Arabidopsis thaliana PRS3 Ribose-phosphate pyrophosphokinase 3, chloroplastic [Q93Z66]

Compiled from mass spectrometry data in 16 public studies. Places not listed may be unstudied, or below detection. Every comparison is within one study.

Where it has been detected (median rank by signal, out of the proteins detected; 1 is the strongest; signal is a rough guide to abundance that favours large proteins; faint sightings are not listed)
- seed | rank 2400 of 7800 (1 study)
- seedling | rank 2200 of 5500 (4 studies, 1800 to 3300)
- shoot | rank 2200 of 3700 (1 study)
- root | rank 3000 of 6600 (5 studies, 1900 to 4400)
- leaf | rank 2900 of 4300 (1 study)
- whole plant | rank 5400 of 8400 (2 studies, 3900 to 7000)

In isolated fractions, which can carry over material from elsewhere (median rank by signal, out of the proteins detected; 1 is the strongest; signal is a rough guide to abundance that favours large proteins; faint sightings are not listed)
- seed, polysomes | rank 1400 of 6400 (1 study)

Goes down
- carbon starvation vs control with carbon, in Arabidopsis thaliana Col-0 plants: 2.3x (n=4)
- nitrogen starvation vs control with nitrogen, in Arabidopsis thaliana Col-0 plants: 7.4x (n=4)
- nitrogen starvation vs control with nitrogen, in atg5 knockout, in Arabidopsis thaliana plants: 7.6x (n=4)
- nitrogen starvation vs control with nitrogen, in atg7 knockout, in Arabidopsis thaliana plants: 13x (n=4)
- nitrogen starvation vs control with nitrogen, in atg8 nine-gene mutant, in Arabidopsis thaliana plants: 2.5x (n=4)

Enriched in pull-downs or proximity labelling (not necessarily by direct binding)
- CASP1-TurboID vs plasma membrane TurboID (SYP122), in streptavidin pull-downs from roots of Arabidopsis thaliana seedlings fed biotin: quantified only in CASP1-TurboID (n=3)
- TurboID-ROP6 pull-down vs TurboID-YFP alone, both IAA-treated, in streptavidin pull-downs from 7-day-old Arabidopsis thaliana seedlings expressing TurboID-Venus-ROP6 vs streptavidin pull-downs from 7-day-old Arabidopsis thaliana seedlings expressing TurboID-YFP: 16x (n=3)